# ZNF181 (Zinc finger protein 181), Homo sapiens

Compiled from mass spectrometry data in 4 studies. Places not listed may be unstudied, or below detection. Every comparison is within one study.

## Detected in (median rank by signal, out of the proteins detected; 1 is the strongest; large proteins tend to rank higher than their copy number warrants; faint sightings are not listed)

  hCMEC/D3 cells [no. 1100 of 3200 (1 study)]
  MCF7 and T47D cells [no. 5100 of 7400 (1 study)]

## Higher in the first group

  human NCI-H1944 lung adenocarcinoma cells | IFN-γ (48 h) vs no IFN-γ, both with PTP4A1 siRNA | 1.3x (n=3)

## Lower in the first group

  human hiPSC-derived Ngn2-induced neurons vs human hiPSCs | Ngn2-induced neurons (18 days) vs hiPSCs | 2.3x (n=2)